**Cavia porcellus TXNL1 (Uncharacterized protein) [A0A286XS88]**

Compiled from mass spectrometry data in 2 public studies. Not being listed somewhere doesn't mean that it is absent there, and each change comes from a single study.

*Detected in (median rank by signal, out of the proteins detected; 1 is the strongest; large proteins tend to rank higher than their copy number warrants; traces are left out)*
  retina  no. 640 of 6600 (1 study)
  choroid  no. 660 of 6700 (1 study)
  sclera  no. 1200 of 6100 (1 study)
  cochlea  no. 790 of 1300 (1 study)